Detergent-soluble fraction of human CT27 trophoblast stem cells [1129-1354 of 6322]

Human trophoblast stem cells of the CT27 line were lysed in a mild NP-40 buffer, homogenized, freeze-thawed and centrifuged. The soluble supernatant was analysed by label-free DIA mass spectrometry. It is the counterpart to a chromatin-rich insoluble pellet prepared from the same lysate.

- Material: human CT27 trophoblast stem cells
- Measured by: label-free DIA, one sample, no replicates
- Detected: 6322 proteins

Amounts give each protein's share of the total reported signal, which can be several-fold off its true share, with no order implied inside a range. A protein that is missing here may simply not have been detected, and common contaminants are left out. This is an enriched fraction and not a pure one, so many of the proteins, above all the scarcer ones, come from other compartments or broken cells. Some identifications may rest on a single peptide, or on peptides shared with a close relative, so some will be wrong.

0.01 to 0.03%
ACBD3 (Golgi resident protein GCP60): annotated in: Golgi and mitochondrion; ACLY (ATP-citrate synthase): annotated in: cytoplasm and cytosol; ACSL4 (Long-chain-fatty-acid--CoA ligase 4): annotated in: mitochondrion and peroxisome; ACTR1A (Alpha-centractin): annotated in: cytoplasm and cytoskeleton; AFG3L2 (Mitochondrial inner membrane m-AAA protease component AFG3L2): annotated in: mitochondrion; AHSA1 (Activator of 90 kDa heat shock protein ATPase homolog 1): annotated in: cytoplasm and cytosol; ALDH7A1 (Alpha-aminoadipic semialdehyde dehydrogenase): annotated in: cytoplasm and cytosol; ALDH9A1 (4-trimethylaminobutyraldehyde dehydrogenase): annotated in: cytoplasm and cytosol; ANO6 (Anoctamin-6): annotated in: cell membrane; ANPEP (Aminopeptidase N): annotated in: cell membrane; AP2M1 (AP-2 complex subunit mu): annotated in: cell membrane and membrane; ARF5 (ADP-ribosylation factor 5): annotated in: Golgi and cytoplasm; ARL15 (ADP-ribosylation factor-like protein 15).
ARPC2 (Actin-related protein 2/3 complex subunit 2): annotated in: cytoplasm and cytoskeleton; ARPC5L (Actin-related protein 2/3 complex subunit 5-like protein): annotated in: cytoplasm and cytoskeleton; ATP2B1 (Plasma membrane calcium-transporting ATPase 1): annotated in: cell membrane and basolateral cell membrane; ATP5F1E/ATP5F1EP2 (ATP synthase F(1) complex subunit epsilon, mitochondrial): annotated in: mitochondrion; ATP5MJ (ATP synthase F(0) complex subunit j, mitochondrial): annotated in: mitochondrion; B2M (Beta-2-microglobulin): annotated in: secreted and cell surface; BAZ1B (Tyrosine-protein kinase BAZ1B): annotated in: nucleus; C19orf25 (UPF0449 protein C19orf25); CACYBP (Calcyclin-binding protein): annotated in: nucleus and cytoplasm; CAPG (Macrophage-capping protein): annotated in: nucleus and cytoplasm; CCDC47 (PAT complex subunit CCDC47): annotated in: endoplasmic reticulum and rough endoplasmic reticulum membrane; CD2AP (CD2-associated protein): annotated in: cytoplasm and cytoskeleton; CDK1 (Cyclin-dependent kinase 1): annotated in: nucleus and cytoplasm.
CELF1 (CUGBP Elav-like family member 1): annotated in: nucleus and cytoplasm; CHD4 (Chromodomain-helicase-DNA-binding protein 4): annotated in: nucleus and cytoplasm; CHTOP (Chromatin target of PRMT1 protein): annotated in: nucleus and nucleolus; CLINT1 (Clathrin interactor 1): annotated in: cytoplasm and perinuclear region; CLPX (ATP-dependent clpX-like chaperone, mitochondrial): annotated in: mitochondrion; COA6 (Cytochrome c oxidase assembly factor 6 homolog): annotated in: mitochondrion; COPA (Coatomer subunit alpha): annotated in: cytoplasm and Golgi; COPB1 (Coatomer subunit beta): annotated in: cytoplasm and Golgi; CSDE1 (Cold shock domain-containing protein E1): annotated in: cytoplasm and stress granule; CTPS1 (CTP synthase 1): annotated in: cytoplasm and cytosol; CUTA (Protein CutA); CYRIB (CYFIP-related Rac1 interactor B): annotated in: membrane and mitochondrion; DARS2 (Aspartate--tRNA ligase, mitochondrial): annotated in: mitochondrion.
DCTN1 (Dynactin subunit 1): annotated in: cytoplasm and cytoskeleton; DCXR (L-xylulose reductase): annotated in: membrane; DDX1 (ATP-dependent RNA helicase DDX1): annotated in: nucleus and cytoplasm; DDX23 (Probable ATP-dependent RNA helicase DDX23): annotated in: nucleus and chromosome; DDX42 (ATP-dependent RNA helicase DDX42): annotated in: cytoplasm and nucleus; DHRS1 (Dehydrogenase/reductase SDR family member 1): annotated in: endoplasmic reticulum; DNAJA1 (DnaJ homolog subfamily A member 1): annotated in: membrane and cytoplasm; DNASE2 (Deoxyribonuclease-2-alpha): annotated in: lysosome; DNM2 (Dynamin-2): annotated in: cytoplasm and cytoskeleton; DPP4 (Dipeptidyl peptidase 4): annotated in: secreted and cell membrane; DPY30 (Protein dpy-30 homolog): annotated in: nucleus and Golgi; DYNLL2 (Dynein light chain 2, cytoplasmic): annotated in: cytoplasm and cytoskeleton; ECI2 (Enoyl-CoA delta isomerase 2): annotated in: mitochondrion and peroxisome.
EFHD2 (EF-hand domain-containing protein D2): annotated in: membrane raft; EFTUD2 (116 kDa U5 small nuclear ribonucleoprotein component): annotated in: nucleus; EI24 (Etoposide-induced protein 2.4 homolog): annotated in: nucleus and cytoplasm; EIF3H (Eukaryotic translation initiation factor 3 subunit H): annotated in: cytoplasm; EIF5 (Eukaryotic translation initiation factor 5): annotated in: cytoplasm; EMC2 (ER membrane protein complex subunit 2): annotated in: endoplasmic reticulum; EMC4 (ER membrane protein complex subunit 4): annotated in: endoplasmic reticulum; EMD (Emerin): annotated in: nucleus; ENY2 (Transcription and mRNA export factor ENY2): annotated in: nucleus and nucleoplasm; EPHA2 (Ephrin type-A receptor 2): annotated in: cell membrane and cell projection; EPS15L1 (Epidermal growth factor receptor substrate 15-like 1): annotated in: cell membrane and nucleus; ERMP1 (Endoplasmic reticulum metallopeptidase 1): annotated in: endoplasmic reticulum; FABP7 (Fatty acid-binding protein, brain): annotated in: cytoplasm.
FAF2 (FAS-associated factor 2): annotated in: cytoplasm and lipid droplet; FAM162A (Protein FAM162A): annotated in: mitochondrion; FASTKD2 (FAST kinase domain-containing protein 2, mitochondrial): annotated in: mitochondrion; FDPS (Farnesyl pyrophosphate synthase): annotated in: cytoplasm; FSCN1 (Fascin): annotated in: cytoplasm and cytosol; FSTL1 (Follistatin-related protein 1): annotated in: secreted; FTL (Ferritin light chain): annotated in: cytoplasmic vesicle and autophagosome; FXR1 (RNA-binding protein FXR1): annotated in: cytoplasm and cytoplasmic ribonucleoprotein granule; GALNT2 (Polypeptide N-acetylgalactosaminyltransferase 2): annotated in: Golgi and secreted; GATAD2A (Transcriptional repressor p66-alpha): annotated in: nucleus and chromosome; GIPC1 (PDZ domain-containing protein GIPC1): annotated in: cytoplasm and membrane; GLB1 (Beta-galactosidase): annotated in: lysosome and cytoplasm; GLO1 (Lactoylglutathione lyase).
GLOD4 (Glyoxalase domain-containing protein 4): annotated in: mitochondrion; GMPS (GMP synthase [glutamine-hydrolyzing]): annotated in: cytoplasm and cytosol; GNS (N-acetylglucosamine-6-sulfatase): annotated in: lysosome; GRB2 (Growth factor receptor-bound protein 2): annotated in: nucleus and cytoplasm; GRHPR (Glyoxylate reductase/hydroxypyruvate reductase); HDAC1 (Histone deacetylase 1): annotated in: nucleus; HDGF (Hepatoma-derived growth factor): annotated in: nucleus and cytoplasm; HDGFL2 (Hepatoma-derived growth factor-related protein 2): annotated in: nucleus and cytoplasm; HGS (Hepatocyte growth factor-regulated tyrosine kinase substrate): annotated in: cytoplasm and early endosome membrane; HINT1 (Adenosine 5'-monophosphoramidase HINT1): annotated in: cytoplasm and nucleus; IARS1 (Isoleucine--tRNA ligase, cytoplasmic): annotated in: cytoplasm and cytosol; IDH3B (Isocitrate dehydrogenase [NAD] subunit beta, mitochondrial): annotated in: mitochondrion; IPO5 (Importin-5): annotated in: cytoplasm and nucleus.
JPT2 (Jupiter microtubule associated homolog 2): annotated in: cytoplasm and nucleus; KDM1A (Lysine-specific histone demethylase 1A): annotated in: nucleus and chromosome; KTN1 (Kinectin): annotated in: endoplasmic reticulum; KYAT3 (Kynurenine--oxoglutarate transaminase 3); L1CAM (Neural cell adhesion molecule L1): annotated in: cell membrane and cell projection; LAD1 (Ladinin-1): annotated in: secreted and extracellular space; LAMA5 (Laminin subunit alpha-5): annotated in: secreted and extracellular space; LARS1 (Leucine--tRNA ligase, cytoplasmic): annotated in: cytoplasm; LRP1 (Prolow-density lipoprotein receptor-related protein 1): annotated in: cell membrane and membrane; LRRC1 (Leucine-rich repeat-containing protein 1): annotated in: cytoplasm and membrane; LRRFIP1 (Leucine-rich repeat flightless-interacting protein 1): annotated in: nucleus and cytoplasm; LSS (Lanosterol synthase): annotated in: endoplasmic reticulum; LUC7L2 (Putative RNA-binding protein Luc7-like 2): annotated in: nucleus and nucleoplasm.
MEAK7 (MTOR-associated protein MEAK7): annotated in: membrane and cytoplasm; MKI67 (Proliferation marker protein Ki-67): annotated in: chromosome and nucleus; MRPL1 (Large ribosomal subunit protein uL1m): annotated in: mitochondrion; MRPL14 (Large ribosomal subunit protein uL14m): annotated in: mitochondrion; MRPL16 (Large ribosomal subunit protein uL16m): annotated in: mitochondrion; MRPL18 (Large ribosomal subunit protein uL18m): annotated in: mitochondrion; MRPL24 (Large ribosomal subunit protein uL24m): annotated in: mitochondrion; MRPL40 (Large ribosomal subunit protein mL40): annotated in: mitochondrion; MRPL50 (Large ribosomal subunit protein mL50): annotated in: mitochondrion; MRPL57 (Large ribosomal subunit protein mL63): annotated in: mitochondrion; MRPS18A (Large ribosomal subunit protein mL66): annotated in: mitochondrion; MRPS30 (Large ribosomal subunit protein mL65): annotated in: mitochondrion; MRPS33 (Small ribosomal subunit protein mS33): annotated in: mitochondrion.
MRPS34 (Small ribosomal subunit protein mS34): annotated in: mitochondrion; MTCH2 (Mitochondrial carrier homolog 2): annotated in: mitochondrion; MTDH (Protein LYRIC): annotated in: endoplasmic reticulum and nucleus; MTPN (Myotrophin): annotated in: cytoplasm and nucleus; MYH10 (Myosin-10): annotated in: cell projection and lamellipodium; MYO1B (Unconventional myosin-Ib); MYO1C (Unconventional myosin-Ic): annotated in: cytoplasm and nucleus; NAP1L4 (Nucleosome assembly protein 1-like 4): annotated in: nucleus and cytoplasm; NCLN (BOS complex subunit NCLN): annotated in: endoplasmic reticulum; NCSTN (Nicastrin): annotated in: membrane and cytoplasmic vesicle membrane; NDUFA13 (NADH dehydrogenase [ubiquinone] 1 alpha subcomplex subunit 13): annotated in: mitochondrion and nucleus; NDUFA6 (NADH dehydrogenase [ubiquinone] 1 alpha subcomplex subunit 6): annotated in: mitochondrion; NDUFAF2 (NADH dehydrogenase [ubiquinone] 1 alpha subcomplex assembly factor 2): annotated in: mitochondrion.
NDUFB8 (NADH dehydrogenase [ubiquinone] 1 beta subcomplex subunit 8, mitochondrial): annotated in: mitochondrion; NDUFS1 (NADH-ubiquinone oxidoreductase 75 kDa subunit, mitochondrial): annotated in: mitochondrion; NDUFV1 (NADH dehydrogenase [ubiquinone] flavoprotein 1, mitochondrial): annotated in: mitochondrion; NECTIN1 (Nectin-1): annotated in: cell membrane and cell junction; NOP16 (Nucleolar protein 16): annotated in: nucleus and nucleolus; NPC1 (NPC intracellular cholesterol transporter 1): annotated in: late endosome membrane and lysosome; NRAS (GTPase NRas): annotated in: cell membrane and Golgi; NSDHL (Sterol-4-alpha-carboxylate 3-dehydrogenase, decarboxylating): annotated in: endoplasmic reticulum and lipid droplet; NSF (Vesicle-fusing ATPase): annotated in: cytoplasm; NUP107 (Nuclear pore complex protein Nup107): annotated in: nucleus and nuclear pore complex; NUP214 (Nuclear pore complex protein Nup214): annotated in: nucleus and nuclear pore complex; NUP35 (Nucleoporin NUP35): annotated in: nucleus and nuclear pore complex; NUP54 (Nucleoporin p54): annotated in: nucleus and nuclear pore complex.
OPA1 (Dynamin-like GTPase OPA1, mitochondrial): annotated in: mitochondrion; OSBPL3 (Oxysterol-binding protein-related protein 3): annotated in: endoplasmic reticulum and cytoplasm; P4HA1 (Prolyl 4-hydroxylase subunit alpha-1): annotated in: endoplasmic reticulum; PDCD6IP (Programmed cell death 6-interacting protein): annotated in: cytoplasm and cytosol; PGAM5 (Serine/threonine-protein phosphatase PGAM5, mitochondrial): annotated in: mitochondrion; PNN (Pinin): annotated in: nucleus and cell junction; PPAN (Suppressor of SWI4 1 homolog): annotated in: nucleus and nucleolus; PPL (Periplakin): annotated in: cell junction and desmosome; PPP1CC (Serine/threonine-protein phosphatase PP1-gamma catalytic subunit): annotated in: cytoplasm and nucleus; PRDX2 (Peroxiredoxin-2): annotated in: cytoplasm; PRPF19 (Pre-mRNA-processing factor 19): annotated in: nucleus and nucleoplasm; PSIP1 (PC4 and SFRS1-interacting protein): annotated in: nucleus; PSMA2 (Proteasome subunit alpha type-2): annotated in: cytoplasm and nucleus.
PSMB6 (Proteasome subunit beta type-6): annotated in: cytoplasm and nucleus; PSMC4 (26S proteasome regulatory subunit 6B): annotated in: cytoplasm and nucleus; PSMC5 (26S proteasome regulatory subunit 8): annotated in: cytoplasm and nucleus; PSMD13 (26S proteasome non-ATPase regulatory subunit 13); PSMD14 (26S proteasome non-ATPase regulatory subunit 14); PSMD3 (26S proteasome non-ATPase regulatory subunit 3); PTPRM (Receptor-type tyrosine-protein phosphatase mu): annotated in: cell membrane; PYCR2 (Pyrroline-5-carboxylate reductase 2): annotated in: cytoplasm and mitochondrion; QARS1 (Glutamine--tRNA ligase): annotated in: cytoplasm and cytosol; RAB13 (Ras-related protein Rab-13): annotated in: cell membrane and cytoplasmic vesicle membrane; RAB5B (Ras-related protein Rab-5B): annotated in: cell membrane and early endosome membrane; RAB9A (Ras-related protein Rab-9A): annotated in: cell membrane and endoplasmic reticulum; RAC2 (Ras-related C3 botulinum toxin substrate 2): annotated in: cytoplasm.
RAE1 (mRNA export factor RAE1): annotated in: cytoplasm and nucleus; RCOR1 (REST corepressor 1): annotated in: nucleus; RDH11 (Retinol dehydrogenase 11): annotated in: endoplasmic reticulum; RDH13 (Retinol dehydrogenase 13): annotated in: mitochondrion; RNH1 (Ribonuclease inhibitor): annotated in: cytoplasm and nucleus; RPL28 (Large ribosomal subunit protein eL28): annotated in: cytoplasm; RPS24 (Small ribosomal subunit protein eS24): annotated in: cytoplasm and nucleus; S100A16 (Protein S100-A16): annotated in: nucleus and nucleolus; SACM1L (Phosphatidylinositol-3-phosphatase SAC1): annotated in: endoplasmic reticulum and Golgi; SAFB (Scaffold attachment factor B1): annotated in: nucleus; SARS2 (Serine--tRNA ligase, mitochondrial): annotated in: mitochondrion; SCARB1 (Scavenger receptor class B member 1): annotated in: cell membrane and membrane; SCARB2 (Lysosome membrane protein 2): annotated in: lysosome.
SEC13 (Protein SEC13 homolog): annotated in: cytoplasmic vesicle and copii-coated vesicle membrane; SF3B5 (Splicing factor 3B subunit 5): annotated in: nucleus; SFXN3 (Sideroflexin-3): annotated in: mitochondrion; SGPP1 (Sphingosine-1-phosphate phosphatase 1): annotated in: endoplasmic reticulum and cell membrane; SKP1 (S-phase kinase-associated protein 1); SLC4A2 (Anion exchange protein 2): annotated in: apical cell membrane and basolateral cell membrane; SLC7A2 (Cationic amino acid transporter 2): annotated in: cell membrane; SNRPF (Small nuclear ribonucleoprotein F): annotated in: cytoplasm and cytosol; SNX27 (Sorting nexin-27): annotated in: early endosome membrane and cytoplasm; SON (Protein SON): annotated in: nucleus; SRP19 (Signal recognition particle 19 kDa protein): annotated in: cytoplasm and nucleus; SRRT (Serrate RNA effector molecule homolog): annotated in: nucleus and nucleoplasm; SRSF10 (Serine/arginine-rich splicing factor 10): annotated in: nucleus and cytoplasm.
STX3 (Syntaxin-3): annotated in: apical cell membrane and nucleus; SYNJ2BP (Synaptojanin-2-binding protein): annotated in: mitochondrion; TIMM10 (Mitochondrial import inner membrane translocase subunit Tim10): annotated in: mitochondrion; TLN1 (Talin-1): annotated in: cell projection and ruffle membrane; TMED2 (Transmembrane emp24 domain-containing protein 2): annotated in: cytoplasmic vesicle membrane and cytoplasmic vesicle; TMEM258 (Dolichyl-diphosphooligosaccharide--protein glycosyltransferase subunit TMEM258): annotated in: membrane and endoplasmic reticulum; TMUB1 (Transmembrane and ubiquitin-like domain-containing protein 1): annotated in: membrane and postsynaptic cell membrane; TOMM40 (Mitochondrial import receptor subunit TOM40 homolog): annotated in: mitochondrion; TPM2 (Tropomyosin beta chain): annotated in: cytoplasm and cytoskeleton; TXN (Thioredoxin): annotated in: nucleus and cytoplasm; TXNL1 (Thioredoxin-like protein 1): annotated in: cytoplasm and nucleus; TXNRD1 (Thioredoxin reductase 1, cytoplasmic): annotated in: cytoplasm and nucleus; U2SURP (U2 snRNP-associated SURP motif-containing protein): annotated in: nucleus.
UBAP2L (Ubiquitin-associated protein 2-like): annotated in: nucleus and chromosome; UBE2D3 (Ubiquitin-conjugating enzyme E2 D3): annotated in: cell membrane and endosome membrane; UBE2J1 (Ubiquitin-conjugating enzyme E2 J1): annotated in: endoplasmic reticulum; UBE2V2 (Ubiquitin-conjugating enzyme E2 variant 2); UGP2 (UTP--glucose-1-phosphate uridylyltransferase): annotated in: cytoplasm; UQCRQ (Cytochrome b-c1 complex subunit 8): annotated in: mitochondrion; UTP14A (U3 small nucleolar RNA-associated protein 14 homolog A): annotated in: nucleus and nucleolus; VDAC3 (Non-selective voltage-gated ion channel VDAC3): annotated in: mitochondrion and membrane; VKORC1 (Vitamin K epoxide reductase complex subunit 1): annotated in: endoplasmic reticulum; VKORC1L1 (Vitamin K epoxide reductase complex subunit 1-like protein 1): annotated in: endoplasmic reticulum; VMA21 (Vacuolar ATPase assembly integral membrane protein VMA21): annotated in: endoplasmic reticulum and cytoplasmic vesicle; VPS26A (Vacuolar protein sorting-associated protein 26A): annotated in: cytoplasm and endosome membrane; VPS29 (Vacuolar protein sorting-associated protein 29): annotated in: cytoplasm and membrane.
WDR36 (WD repeat-containing protein 36): annotated in: nucleus and nucleolus; WDR77 (Methylosome protein WDR77): annotated in: nucleus and cytoplasm; XPNPEP3 (Xaa-Pro aminopeptidase 3): annotated in: mitochondrion and cytoplasm; ZNF207 (BUB3-interacting and GLEBS motif-containing protein ZNF207): annotated in: nucleus and chromosome; ZNF326 (DBIRD complex subunit ZNF326): annotated in: nucleus.